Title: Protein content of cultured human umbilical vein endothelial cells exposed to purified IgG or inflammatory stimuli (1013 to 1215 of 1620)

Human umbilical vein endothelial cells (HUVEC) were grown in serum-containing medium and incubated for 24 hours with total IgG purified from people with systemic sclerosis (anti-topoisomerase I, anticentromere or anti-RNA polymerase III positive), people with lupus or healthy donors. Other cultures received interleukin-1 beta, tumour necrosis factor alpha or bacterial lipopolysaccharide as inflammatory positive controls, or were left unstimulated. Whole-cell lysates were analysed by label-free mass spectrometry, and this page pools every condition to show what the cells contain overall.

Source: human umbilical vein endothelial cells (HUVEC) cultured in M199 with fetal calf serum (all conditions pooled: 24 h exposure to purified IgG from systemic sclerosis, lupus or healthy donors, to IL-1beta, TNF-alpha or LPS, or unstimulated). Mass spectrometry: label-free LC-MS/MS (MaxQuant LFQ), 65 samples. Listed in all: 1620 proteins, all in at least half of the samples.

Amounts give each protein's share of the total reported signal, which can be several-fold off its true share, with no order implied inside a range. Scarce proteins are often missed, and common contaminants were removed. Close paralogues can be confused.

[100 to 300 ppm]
  Acetyl-CoA acetyltransferase, cytosolic (ACAT2)
  Adenylosuccinate lyase (ADSL)
  Arf-GAP domain and FG repeat-containing protein 1 (AGFG1)
  4-trimethylaminobutyraldehyde dehydrogenase (ALDH9A1)
  ATPase inhibitor, mitochondrial (ATP5IF1)
  Transcription factor BTF3 (BTF3)
  Multifunctional protein CAD (CAD)
  Carbonyl reductase [NADPH] 3 (CBR3)
  Cell cycle and apoptosis regulator protein 2 (CCAR2)
  CCN family member 2 (CCN2)
  Complement component C1q receptor (CD93)
  Cysteine and histidine-rich domain-containing protein 1 (CHORDC1)
  COP9 signalosome complex subunit 2 (COPS2)
  Coactosin-like protein (COTL1)
  Copine-3 (CPNE3)
  Cullin-4B (CUL4B)
  Cytoplasmic FMR1-interacting protein 1 (CYFIP1)
  ATP-dependent RNA helicase DDX19A (DDX19A/DDX19B)
  Diablo IAP-binding mitochondrial protein (DIABLO)
  DnaJ homolog subfamily B member 11 (DNAJB11)
  Delta(3,5)-Delta(2,4)-dienoyl-CoA isomerase, mitochondrial (ECH1)
  Eukaryotic translation initiation factor 3 subunit D (EIF3D)
  Eukaryotic translation initiation factor 3 subunit F (EIF3F)
  Elongin-B (ELOB)
  Endoplasmic reticulum-Golgi intermediate compartment protein 1 (ERGIC1)
  Protein FAM107B (FAM107B)
  Peptidyl-prolyl cis-trans isomerase FKBP5 (FKBP5)
  Gamma-glutamylcyclotransferase (GGCT)
  GTPase IMAP family member 1 (GIMAP1)
  Guanine nucleotide-binding protein subunit alpha-11 (GNA11/GNA14)
  Golgi reassembly-stacking protein 2 (GORASP2)
  Growth factor receptor-bound protein 2 (GRB2)
  Glutathione synthetase (GSS)
  Hematopoietic lineage cell-specific protein (HCLS1)
  Heterochromatin protein 1-binding protein 3 (HP1BP3)
  3-hydroxyacyl-CoA dehydrogenase type-2 (HSD17B10)
  Insulin-like growth factor 2 mRNA-binding protein 1 (IGF2BP1)
  Insulin-like growth factor 2 mRNA-binding protein 2 (IGF2BP2)
  Insulin-like growth factor-binding protein 7 (IGFBP7)
  IST1 homolog (IST1)
  Kinesin light chain 1 (KLC1)
  Importin subunit alpha-1 (KPNA2)
  GTPase KRas (KRAS/NRAS)
  Ragulator complex protein LAMTOR5 (LAMTOR5)
  Mitochondrial proton/calcium exchanger protein (LETM1)
  Leucine-rich repeat-containing protein 47 (LRRC47)
  U6 snRNA-associated Sm-like protein LSm2 (LSM2)
  Mitogen-activated protein kinase kinase kinase kinase 4 (MAP4K4)
  DNA replication licensing factor MCM4 (MCM4)
  DNA replication licensing factor MCM6 (MCM6)
  NAD-dependent malic enzyme, mitochondrial (ME2)
  Large ribosomal subunit protein bL12m (MRPL12)
  Unconventional myosin-Va (MYO5A)
  Cytochrome c oxidase subunit NDUFA4 (NDUFA4)
  Na(+)/H(+) exchange regulatory cofactor NHE-RF2 (NHERF2)
  Nucleolar protein 58 (NOP58)
  Nuclear mitotic apparatus protein 1 (NUMA1)
  Nuclear transport factor 2 (NUTF2)
  Oxysterol-binding protein 1 (OSBP)
  Protein disulfide-isomerase A5 (PDIA5)
  PDZ and LIM domain protein 4 (PDLIM4)
  Phosphoribosylformylglycinamidine synthase (PFAS)
  Serine/threonine-protein phosphatase PGAM5, mitochondrial (PGAM5)
  Membrane-associated progesterone receptor component 1 (PGRMC1)
  14 kDa phosphohistidine phosphatase (PHPT1)
  1-phosphatidylinositol 4,5-bisphosphate phosphodiesterase gamma-1 (PLCG1)
  Serum paraoxonase/arylesterase 2 (PON2)
  Phostensin (PPP1R18)
  Pre-mRNA-processing-splicing factor 8 (PRPF8)
  26S proteasome regulatory subunit 6B (PSMC4)
  26S proteasome non-ATPase regulatory subunit 12 (PSMD12)
  Pituitary tumor-transforming gene 1 protein-interacting protein (PTTG1IP)
  Glycogen phosphorylase, brain form (PYGB)
  Ras-related protein Rab-35 (RAB35)
  Ras-interacting protein 1 (RASIP1)
  Retinol dehydrogenase 11 (RDH11)
  Oligoribonuclease, mitochondrial (REXO2)
  Large ribosomal subunit protein eL19 (RPL19)
  Large ribosomal subunit protein eL28 (RPL28)
  Large ribosomal subunit protein P1 (RPLP1)
  SUMO-activating enzyme subunit 1 (SAE1)
  Syntenin-1 (SDCBP)
  Protein transport protein Sec23B (SEC23B)
  Splicing factor 3A subunit 3 (SF3A3)
  Small glutamine-rich tetratricopeptide repeat-containing protein alpha (SGTA)
  S-phase kinase-associated protein 1 (SKP1)
  Amino acid transporter heavy chain SLC3A2 (SLC3A2)
  SWI/SNF complex subunit SMARCC2 (SMARCC2)
  Sorting nexin-1 (SNX1)
  Sorting nexin-2 (SNX2)
  Double-stranded RNA-binding protein Staufen homolog 1 (STAU1)
  Succinate--CoA ligase [ADP/GDP-forming] subunit alpha, mitochondrial (SUCLG1)
  Transferrin receptor protein 1 (TFRC)
  Calcium load-activated calcium channel (TMCO1)
  Mitochondrial import receptor subunit TOM40 homolog (TOMM40)
  Torsin-1A-interacting protein 1 (TOR1AIP1)
  Nucleoprotein TPR (TPR)
  Heat shock protein 75 kDa, mitochondrial (TRAP1)
  E3 ubiquitin/ISG15 ligase TRIM25 (TRIM25)
  Protein tweety homolog 3 (TTYH3)
  Splicing factor U2AF 35 kDa subunit (U2AF1)
  Ubiquitin-conjugating enzyme E2 L3 (UBE2L3/UBE2L5)
  Ubiquitin carboxyl-terminal hydrolase isozyme L3 (UCHL3)
  UDP-glucose:glycoprotein glucosyltransferase 1 (UGGT1)
  Actin-binding protein WASF2 (WASF2)

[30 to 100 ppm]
  ATP-binding cassette sub-family F member 1 (ABCF1)
  Cytoplasmic aconitate hydratase (ACO1)
  Aminoacyl tRNA synthase complex-interacting multifunctional protein 1 (AIMP1)
  AH receptor-interacting protein (AIP)
  GTP:AMP phosphotransferase AK3, mitochondrial (AK3)
  Rho GTPase-activating protein 17 (ARHGAP17)
  Rho GTPase-activating protein 18 (ARHGAP18)
  Flavin reductase (NADPH) (BLVRB)
  Cell division cycle and apoptosis regulator protein 1 (CCAR1)
  Coiled-coil domain-containing protein 6 (CCDC6)
  Cyclin-dependent kinase 1 (CDK1)
  Centrosomal protein of 170 kDa (CEP170)
  Clusterin (CLU)
  Cleavage and polyadenylation specificity factor subunit 6 (CPSF6)
  Dipeptidyl peptidase 1 (CTSC)
  Death-associated protein 1 (DAP)
  DnaJ homolog subfamily A member 2 (DNAJA2)
  DnaJ homolog subfamily C member 8 (DNAJC8)
  Developmentally-regulated GTP-binding protein 1 (DRG1)
  Cytoplasmic dynein 1 light intermediate chain 2 (DYNC1LI2)
  Eukaryotic translation initiation factor 4 gamma 2 (EIF4G2)
  Ephrin type-A receptor 2 (EPHA2)
  Eukaryotic peptide chain release factor subunit 1 (ETF1)
  Fibronectin (FN1)
  Galactokinase (GALK1)
  ATPase GET3 (GET3)
  Beta-galactosidase (GLB1)
  GMP synthase [glutamine-hydrolyzing] (GMPS)
  Aspartate aminotransferase, cytoplasmic (GOT1)
  GrpE protein homolog 1, mitochondrial (GRPEL1)
  Glutathione S-transferase kappa 1 (GSTK1)
  Very-long-chain (3R)-3-hydroxyacyl-CoA dehydratase 3 (HACD3)
  HLA class I histocompatibility antigen, alpha chain E (HLA-E)
  Hydroxymethylglutaryl-CoA synthase, cytoplasmic (HMGCS1)
  Importin-9 (IPO9)
  Junction plakoglobin (JUP)
  Kinesin light chain 2 (KLC2)
  Leucine--tRNA ligase, cytoplasmic (LARS1)
  Leucine-rich repeat flightless-interacting protein 1 (LRRFIP1)
  Methionine--tRNA ligase, cytoplasmic (MARS1)
  DNA replication licensing factor MCM3 (MCM3)
  DNA replication licensing factor MCM7 (MCM7)
  Mannosyl-oligosaccharide glucosidase (MOGS)
  3-mercaptopyruvate sulfurtransferase (MPST)
  N-alpha-acetyltransferase 50 (NAA50)
  N-acetyl-D-glucosamine kinase (NAGK)
  NADH dehydrogenase [ubiquinone] iron-sulfur protein 3, mitochondrial (NDUFS3)
  NADH dehydrogenase [ubiquinone] iron-sulfur protein 6, mitochondrial (NDUFS6)
  Protein NipSnap homolog 2 (NIPSNAP2)
  Nucleolar and coiled-body phosphoprotein 1 (NOLC1)
  Nucleolar protein 56 (NOP56)
  Vesicle-fusing ATPase (NSF)
  NudC domain-containing protein 2 (NUDCD2)
  Nuclear pore complex protein Nup205 (NUP205)
  Nuclear pore complex protein Nup93 (NUP93)
  Polyadenylate-binding protein 2 (PABPN1)
  Alpha-parvin (PARVA)
  Pyruvate dehydrogenase E1 component subunit alpha, somatic form, mitochondrial (PDHA1)
  ATP-dependent 6-phosphofructokinase, muscle type (PFKM)
  Membrane-associated progesterone receptor component 2 (PGRMC2)
  Protein phosphatase 1G (PPM1G)
  Proteasome activator complex subunit 3 (PSME3)
  Poly(U)-binding-splicing factor PUF60 (PUF60)
  Ras-related protein Rab-21 (RAB21)
  E3 SUMO-protein ligase RanBP2 (RANBP2)
  RNA-binding protein 4 (RBM4/RBM4B)
  Aminopeptidase B (RNPEP)
  Large ribosomal subunit protein eL32 (RPL32)
  Small COPII coat GTPase SAR1A (SAR1A/SAR1B)
  Signal peptidase complex catalytic subunit SEC11A (SEC11A/SEC11B)
  Septin-6 (SEPTIN6)
  Splicing factor 3A subunit 1 (SF3A1)
  Sideroflexin-1 (SFXN1)
  Endophilin-B1 (SH3GLB1)
  Mitochondrial adenyl nucleotide antiporter SLC25A24 (SLC25A24)
  Zinc transporter SLC39A7 (SLC39A7)
  STE20-like serine/threonine-protein kinase (SLK)
  Spermine synthase (SMS)
  SPARC (SPARC)
  Sulfide:quinone oxidoreductase, mitochondrial (SQOR)
  Signal recognition particle 19 kDa protein (SRP19)
  Signal recognition particle receptor subunit alpha (SRPRA)
  Serine/arginine-rich splicing factor 9 (SRSF9)
  Dolichyl-diphosphooligosaccharide--protein glycosyltransferase subunit STT3B (STT3B)
  Succinate--CoA ligase [ADP-forming] subunit beta, mitochondrial (SUCLA2)
  Succinate--CoA ligase [GDP-forming] subunit beta, mitochondrial (SUCLG2)
  SUN domain-containing protein 2 (SUN2)
  Transcription elongation factor A protein 1 (TCEA1)
  Trans-Golgi network integral membrane protein 2 (TGOLN2)
  Fructose-2,6-bisphosphatase TIGAR (TIGAR)
  Mitochondrial import inner membrane translocase subunit Tim9 (TIMM9)
  Transmembrane 9 superfamily member 2 (TM9SF2)
  182 kDa tankyrase-1-binding protein (TNKS1BP1)
  Mitochondrial import receptor subunit TOM20 homolog (TOMM20)
  Thiosulfate sulfurtransferase (TST)
  Thioredoxin domain-containing protein 12 (TXNDC12)
  Uroporphyrinogen decarboxylase (UROD)
  Exportin-1 (XPO1)